# MGAL_10B087432, Multifunctional fusion protein, Mytilus galloprovincialis

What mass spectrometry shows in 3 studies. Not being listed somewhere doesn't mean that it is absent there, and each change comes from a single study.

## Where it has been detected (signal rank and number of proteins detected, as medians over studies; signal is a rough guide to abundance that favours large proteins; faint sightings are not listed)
- gill | no. 310 of 3600 (1 study)
- oocytes | no. 280 of 2700 (1 study)
- hemocytes | no. 630 of 1100 (1 study)